**Macaca fascicularis PRDX2 (Peroxiredoxin-2)**

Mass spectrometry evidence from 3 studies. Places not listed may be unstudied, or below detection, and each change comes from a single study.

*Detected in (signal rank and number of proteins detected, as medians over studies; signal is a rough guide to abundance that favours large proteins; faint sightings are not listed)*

  spinal cord | no. 170 of 5200 (1 study)
  cerebral cortex | no. 240 of 5300 (1 study)
  liver | no. 240 of 4300 (1 study)

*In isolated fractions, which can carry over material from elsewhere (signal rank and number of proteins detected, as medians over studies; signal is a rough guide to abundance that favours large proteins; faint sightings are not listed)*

  cerebral cortex, synaptosomes | no. 200 of 7900 (1 study)